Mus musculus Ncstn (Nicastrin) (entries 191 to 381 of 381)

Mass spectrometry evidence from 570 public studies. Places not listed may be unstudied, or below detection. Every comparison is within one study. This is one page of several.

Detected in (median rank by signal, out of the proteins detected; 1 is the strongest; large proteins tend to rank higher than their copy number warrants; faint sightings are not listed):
full-grown oocytes [rank 1500 of 2200 (1 study)]
bone marrow-derived dendritic cells (Mus musculus with Murine coronavirus) [rank 1600 of 2600 (1 study)]
anterior presomitic mesoderm [rank 2700 of 7500 (1 study)]
brown adipose tissue [rank 2300 of 5300 (6 studies, 1400 to 2700)]
diaphragm [rank 2500 of 6100 (1 study)]
cerebellum [rank 2500 of 6300 (6 studies, 2200 to 3700)]
NIH-3T3 cells [rank 2300 of 5300 (6 studies, 1300 to 3600)]
spleen B cells [rank 2500 of 5900 (2 studies, 2400 to 2500)]
cerebral cortex [rank 2600 of 6500 (6 studies, 2200 to 4300)]
right ventricle [rank 2200 of 4800 (2 studies, 1900 to 2500)]
CD8+ T cells [rank 2700 of 6700 (10 studies, middle half 2100 to 3000)]
LLC cells [rank 2400 of 5500 (1 study)]
lens [rank 1800 of 3100 (2 studies, 1700 to 1900)]
mIMCD3 cells [rank 2400 of 5400 (1 study)]
blastocyst [rank 2200 of 4300 (4 studies, 1200 to 3000)]
brain [rank 2500 of 5900 (29 studies, middle half 2200 to 3200)]
kidney [rank 2500 of 5800 (20 studies, middle half 1700 to 3000)]
spinal cord [rank 2400 of 5300 (2 studies, 2000 to 2800)]
immortalized macrophages [rank 2300 of 4900 (1 study)]
neural retina [rank 2600 of 6200 (2 studies, 1900 to 3400)]
cardiomyocytes [rank 2500 of 5800 (2 studies, 1900 to 3100)]
bone marrow inflammatory monocytes [rank 2700 of 6700 (1 study)]
prefrontal cortex [rank 2600 of 6200 (3 studies, 2400 to 3600)]
brainstem [rank 2400 of 5000 (2 studies, 1900 to 2900)]
round spermatids [rank 2600 of 6100 (2 studies, 2400 to 2800)]
prostate [rank 1900 of 3100 (2 studies, 1800 to 1900)]
heart [rank 2300 of 4800 (14 studies, middle half 2000 to 3000)]
heart infarct border zone [rank 1800 of 2900 (1 study)]
forebrain excitatory neurons [rank 2300 of 4700 (1 study)]
naive CD4+ T cells [rank 2200 of 4200 (2 studies, 1700 to 2700)]
aortic root [rank 1700 of 2400 (1 study)]
primary hepatocytes [rank 2400 of 4900 (2 studies, 1900 to 2900)]
peritoneal mast cells [rank 2300 of 4700 (1 study)]
olfactory bulb [rank 2300 of 4800 (2 studies, 1600 to 3000)]
Th2 cells [rank 2900 of 7200 (2 studies, 2400 to 3300)]
cortical neurons (Mus musculus with West Nile virus) [rank 2400 of 4800 (1 study)]
muscle [rank 2000 of 3500 (1 study)]
skeletal muscle [rank 2500 of 5200 (4 studies, 1800 to 2600)]
spermatogonia [rank 2900 of 7300 (1 study)]
heart left ventricle [rank 2500 of 5100 (2 studies, 2300 to 2700)]
embryonic stem cells [rank 2500 of 5200 (21 studies, middle half 2100 to 2900)]
submandibular gland [rank 2200 of 3900 (1 study)]
posterior presomitic mesoderm [rank 3000 of 7400 (1 study)]
hippocampus [rank 2600 of 5300 (24 studies, middle half 2200 to 2900)]
naive CD8+ T cells [rank 2500 of 4700 (2 studies, 2200 to 2700)]
forepaw [rank 2100 of 3500 (1 study)]
Th17 cells [rank 2800 of 6000 (1 study)]
sublingual gland [rank 2200 of 3900 (1 study)]
forebrain [rank 3200 of 7600 (1 study)]
spermatocytes [rank 3000 of 7000 (1 study)]
tendon [rank 2200 of 3600 (1 study)]
back skin [rank 2200 of 3600 (1 study)]
corpus callosum [rank 2600 of 5100 (2 studies, 2300 to 3000)]
marginal zone B cells [rank 2600 of 4900 (1 study)]
splenic marginal zone B cells [rank 2600 of 4900 (1 study)]
osteoclasts [rank 2200 of 3400 (1 study)]
left ventricle [rank 2600 of 4800 (3 studies, 1900 to 2800)]
hypothalamus [rank 3200 of 7100 (3 studies, 2600 to 4400)]
right atrium [rank 2800 of 5500 (2 studies, 2200 to 3500)]
striatum [rank 3100 of 6500 (5 studies, 2900 to 3500)]
cortical GFP-negative cells [rank 2400 of 3900 (2 studies, 2200 to 2600)]
left atrium [rank 2800 of 5300 (2 studies, 2300 to 3300)]
cecum [rank 2600 of 4200 (1 study)]
B cells [rank 3200 of 6800 (2 studies, 3200 to 3300)]
circle of Willis [rank 2500 of 4000 (1 study)]
preMegE bone marrow progenitors [rank 2600 of 4200 (1 study)]
pluripotent stem cells [rank 3400 of 7000 (1 study)]
gastruloids [rank 2900 of 5000 (1 study)]
cortico-hippocampal neurons [rank 2500 of 3800 (1 study)]
lymph node T cells [rank 3500 of 7000 (1 study)]
colon (Mus musculus with Citrobacter rodentium) [rank 2900 of 4700 (1 study)]
peritoneal exudate cells [rank 2900 of 4700 (1 study)]
blood progenitor cells [rank 3900 of 8300 (1 study)]
bone marrow pro/pre-B cells [rank 2800 of 4200 (1 study)]
retinal progenitor cells [rank 3000 of 4700 (1 study)]
midbrain [rank 3100 of 5100 (1 study)]
soleus muscle [rank 2900 of 4500 (2 studies, 2900 to 3000)]
ML-1 cells [rank 3700 of 7000 (1 study)]
preCFU-E bone marrow progenitors [rank 3000 of 4400 (1 study)]
small cell lung cancer cells [rank 3500 of 5700 (1 study)]
MH22a cells [rank 3700 of 6300 (1 study)]
embryo head [rank 4200 of 7400 (1 study)]
iKras PDAC cells [rank 3500 of 5100 (1 study)]
CGR8 cells [rank 4100 of 6000 (1 study)]
B16-F10 cells [rank 4500 of 7400 (1 study)]

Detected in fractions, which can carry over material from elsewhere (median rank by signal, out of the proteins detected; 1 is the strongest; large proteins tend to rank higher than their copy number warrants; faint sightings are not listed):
M1 myeloid leukemia cells, cell surface [rank 18 of 800 (1 study)]
testis, extracellular vesicles [rank 26 of 500 (1 study)]
embryonic fibroblasts, cell surface [rank 59 of 570 (1 study)]
B16-F1R2 cells, extracellular vesicles [rank 99 of 1500 (1 study)]
embryonic stem cells, cell surface [rank 81 of 1000 (1 study)]
B16-F1 cells, extracellular vesicles [rank 110 of 1500 (1 study)]
E0771 LM2 cells, plasma membrane [rank 210 of 3300 (1 study)]
B16-F10 cells, extracellular vesicles [rank 150 of 1500 (1 study)]
dermal microvascular endothelial cells, extracellular vesicles [rank 270 of 3300 (1 study)]
hepatic stellate cells, membranes [rank 320 of 3900 (1 study)]
T-cell blasts, T-cell immunological synaptosomes [rank 320 of 3300 (1 study)]
small intestinal epithelial cells, membranes [rank 510 of 6400 (1 study)]
bone marrow-derived macrophages, phagosomes [rank 300 of 2100 (1 study)]
mesothelial cells, membranes [rank 520 of 6000 (1 study)]
COPI vesicles [rank 160 of 560 (1 study)]
bone marrow, membranes [rank 660 of 8500 (1 study)]
T-cell blasts, exosomes [rank 400 of 3100 (1 study)]
iKras PDAC cells, RNA-bound proteins (OOPS interface) [rank 370 of 2600 (1 study)]
induced regulatory T cells, cell surface [rank 350 of 2400 (1 study)]
lung, extracellular vesicles [rank 420 of 2600 (1 study)]
placenta, extracellular vesicles [rank 290 of 1200 (1 study)]
dental epithelium, nucleus [rank 450 of 2000 (1 study)]
GT1-7 cells, light organelle pellet [rank 650 of 3500 (1 study)]
cortical neurons, membranes [rank 520 of 1900 (1 study)]
primary myoblasts, cytoplasm [rank 760 of 3800 (1 study)]
brain endothelial cells, extracellular vesicles [rank 870 of 4900 (1 study)]
embryonic fibroblasts, membranes [rank 810 of 3700 (1 study)]
intestinal organoids, mitochondria [rank 710 of 2700 (1 study)]
C2C12 cells, cytoplasm [rank 1200 of 6900 (1 study)]
pancreas, soluble fraction [rank 920 of 4000 (1 study)]
brain, extracellular vesicles [rank 890 of 3700 (1 study)]
cerebral cortex, synaptosomes [rank 1700 of 8100 (1 study)]
hippocampus, synaptosomes [rank 1700 of 8100 (1 study)]
bone marrow, cytoplasm [rank 2400 of 8000 (1 study)]

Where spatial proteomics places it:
plasma membrane [cortical neurons, primary neurons]

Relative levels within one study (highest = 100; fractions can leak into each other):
lung 100, kidney 18, spleen 15, thymus 13
4-cell embryo 100, morula 98, late 2-cell embryo 97, 8-cell embryo 91, down to blastocyst 36
cultured microglia 100, BV-2 cells 50, microglia 14
bone marrow 100, gonadal adipose tissue 75, subcutaneous white adipose tissue 73, spleen 67, down to skeletal muscle 22
paw skin 100, dorsal root ganglion 62, sciatic nerve 57, dorsal spinal cord 43
fractions of neural stem cells: nucleus 100, whole 78, cytosol 33
fractions of 4T1 cells: motile vesicles 100, 2800 g pellet 16, large extracellular vesicles 9, small extracellular vesicles 9, down to blebbisomes 9

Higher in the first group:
trametinib plus nintedanib (7 days) vs untreated, in secreted proteins in concentrated culture supernatant of mouse 9091 pancreatic cancer cells: 3.3× (n=3)
high-fat diet vs normal chow diet, in aorta arch of adult male Ldlr-/- mice: 1.6× (n=5)
LPS + IL-4 stimulation vs naive, in primary B cells from mouse lymph nodes, activated in culture: 1.6× (n=3)
quizartinib (24 h) vs untreated, in mouse Ba/F3 cells expressing FLT3-ITD with the insertion in the juxtamembrane domain: 1.9× (n=4)
quizartinib (24 h) vs untreated, in mouse Ba/F3 cells expressing FLT3-ITD with the insertion in the tyrosine kinase domain: 1.8× (n=4)
mTOR inhibitor (5 days) vs normal E4.5, in single pre-implantation mouse embryos: 1.9× (n=4)
Compound 27 Elovl1 inhibitor (5 days) vs vehicle, in cytoplasmic fraction of bone marrow cells from INR leukemic mice co-cultured with bone marrow endothelial cells: 2.3× (n=3)
PGN4.9 nanoadjuvant vs no nanoadjuvant, in IL-4-polarised macrophages, in bone marrow-derived macrophages from C57BL/6 mice differentiated in culture with M-CSF: 1.9× (n=3)
epithelial Dhps deletion vs floxed control, both infected with Citrobacter rodentium, in isolated colonic epithelial cells of mice: 1.7× (n=3)
CYLD-deficient vs wild-type, day 3 of reprogramming, in mouse embryonic fibroblasts and early iPSC colonies during reprogramming with Yamanaka factors: 2.2× (n=3)
CYLD-deficient vs wild-type, day 4 of reprogramming, in mouse embryonic fibroblasts and early iPSC colonies during reprogramming with Yamanaka factors: 1.6× (n=3)
CHIR99021 only (PD0325901 withdrawn) for 1 day vs 2iL, in mouse E14Tg2a embryonic stem cells: quantified only in CHIR only d1 (n=3)
4 weeks high-fat diet then 4 weeks chow vs 8 weeks regular chow, in epididymal visceral white adipose tissue of mice: 1.5× (n=5)
96 h vs 0 h, in mouse embryonic stem cell-derived gastruloids: 1.7× (n=3)
120 h vs 0 h, in mouse embryonic stem cell-derived gastruloids: 1.7× (n=3)
Barth syndrome model vs wild type, both given solvent, in heart tissue of mice: 2.5× (n=3)
day 4 neutrophils vs day 0 progenitors, control cells, in neutrophils differentiated from mouse Hoxb8 cells for 4 days vs mouse Hoxb8 cell-derived progenitors, before differentiation: 2.6× (n=3)
high-fat diet-induced obesity vs chow-fed control, in inguinal white adipose tissue of adult male C57BL/6J mice: 1.6× (n=5)
30% caloric restriction vs ad libitum feeding, both with vehicle, in kidney of adult male C57Bl6 mice: 1.6× (n=5)
hepatocyte Tsc1 knockout with RagA GTP vs wild type, in livers of adult female mice after 24 h fasting: 1.3× (n=4)
32 °C vs 37 °C, both in 350 mOsm/l medium, in quiescent primary lung fibroblasts from mice, grown to confluence in culture: 1.4× (n=2)
IgE and IL-4 vs untreated, in cultured primary mouse mast cells: 1.8× (n=4)
day 21 vs day 7 of osteogenic differentiation, in matrix vesicles isolated from extracellular matrix of MC3T3-E1 mouse osteoblast cultures: 2× (n=3)
Cln3Δex7/8 homozygous vs control, at 12 months of age, in acutely isolated (CD11b MACS) microglia from mice: 1.7× (n=4)
24 h activation with anti-CD3/CD28 vs resting, young mice, in naive CD4+ T cells purified from spleens of mice: 2× (n=3)
postnatal day 5 vs day 2, in oocytes isolated from mouse ovaries: 2.5× (n=6)
postnatal day 15 vs day 10, in oocytes isolated from mouse ovaries: 1.8× (n=6)
beta-cell Vps41 knockout vs floxed control, in pancreatic islets of female mice: 1.6× (n=3)
IFN-γ activation vs resting, in phagosomes isolated from RAW264.7 mouse macrophages: 10× (n=3)
zygotene vs leptotene spermatocytes, in sorted male germ cells from mouse testis: 1.7× (n=3)
hypoxia vs normoxia, wild type, in murine T cells: 1.9× (n=4)
human aromatase overexpression (AROM+) vs wild type, in testis of 11-month-old male mice: 1.8× (n=3)

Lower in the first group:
obese vs lean mice, ultracentrifugation-isolated AdEVs, in adipocyte-derived extracellular vesicles from epididymal white adipose tissue of male C57BL/6J mice, isolated by ultracentrifugation: 1.6× (n=4)
blastocyst vs full-grown oocyte, in blastocysts from C57BL/6J female x PWK/PhJ male mice, cultured in vitro from 8-cell embryos vs full-grown oocytes of C57BL/6J female mice: 2.7× (n=2)
48 h of epiblast-like cell induction vs untreated, in mouse embryonic stem cells (E14TG2a) differentiated towards epiblast-like cells: 1.7× (n=4)
Ndufs4 knockout vs non-targeting control, in allograft tumors of mouse melanoma cells grown in C57BL/6 mice: 1.3× (n=4)
obese-mouse adipocyte EVs (ultracentrifugation) vs vehicle, in SILAC heavy-labelled mouse MIN6 insulinoma cells: 1.5× (n=4)
cycloheximide vs control, in mouse NIH/3T3 fibroblasts: 1.7× (n=4)
postnatal day 10 vs day 5, in oocytes isolated from mouse ovaries: 1.6× (n=6)
smooth muscle-specific LRP1 knockout vs wild type, in superior mesenteric artery of 14-week-old mice: 1.7× (n=4)

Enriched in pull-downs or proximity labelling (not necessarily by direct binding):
Twinkle-K320E-APEX2 vs empty vector, in APEX2 proximity-labelling streptavidin pull-downs from mouse C2C12 myoblasts: quantified only in K320E-APEX2 (n=3)
TurboID pull-down vs general negative control, in TurboID streptavidin pull-downs from mouse embryonic fibroblast cells: 2.1× (n=5)
HRP-coated E. coli phagosome labeling vs unlabeled E. coli control, in phagosome lumen proximity-labeling pull-downs from immortalized mouse bone marrow-derived macrophages: quantified only in HRP E. coli (n=3)
hydroxylamine-treated vs no-hydroxylamine control, untreated cells, in acyl-biotin exchange pull-downs from immortalized mouse bone marrow-derived macrophages: 11× (n=3)
hydroxylamine-treated vs no-hydroxylamine control, LPS-stimulated cells, in acyl-biotin exchange pull-downs from immortalized mouse bone marrow-derived macrophages: 9.8× (n=3)
LysoTag (L+) lysosome IP vs control (L-) IP, in lysosome immunoprecipitates from liver of adult mice: 50× (n=3)
TMEM192-3xHA anti-HA LysoIP vs untagged background, cells without human APOE, in anti-HA lysosome immunoprecipitates from mouse Neuro-2a neuroblastoma cells: 16× (n=3)
TMEM192-3xHA anti-HA LysoIP vs untagged background, cells expressing human APOE3, in anti-HA lysosome immunoprecipitates from mouse Neuro-2a neuroblastoma cells: 16× (n=3)
TMEM192-3xHA anti-HA LysoIP vs untagged background, cells expressing human APOE4, in anti-HA lysosome immunoprecipitates from mouse Neuro-2a neuroblastoma cells: 17× (n=3)

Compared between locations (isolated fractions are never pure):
MoVes vs small EVs, in extracellular vesicles from mouse 4T1 breast cancer cells: 12× higher (n=3)
MoVes vs large EVs, in extracellular vesicles from mouse 4T1 breast cancer cells: 9.2× higher (n=3)
brain capillary fraction vs whole brain lysate, in Mus musculus: 2.4× higher (n=4)
isolated brain endothelial cells vs full brain tissue, in Mus musculus: 2.3× higher (n=4)
BFP-positive vs reporter-negative cells, in FACS-sorted cells from mouse embryonic stem cell-derived gastruloids: 1.7× lower (n=3)
left atrium vs left ventricle, in heart tissue of mice: 3.1× higher (n=3)
lung vs kidney, in Mus musculus: 4.7× higher (n=3)
nucleus vs cytosol, in mouse neural stem cells: 2.7× higher (n=4)
sorted mast cells vs total peritoneal exudate cells, in Mus musculus: 2.6× higher (n=6)
right atrium vs right ventricle, in heart tissue of mice: 1.7× higher (n=3)
epithelial cell-enriched fraction vs whole jejunum tissue, in Mus musculus: 1.7× higher (n=9)
TIS vs parental cell lysate, in Mus musculus T-cell blasts: 23× higher (n=3)
exosomes vs parental cell lysate, in Mus musculus T-cell blasts: 25× higher (n=3)
TIS vs parental cell lysate, in Mus musculus T-cell blasts: 21× higher (n=3)
exosomes vs parental cell lysate, in Mus musculus T-cell blasts: 23× higher (n=3)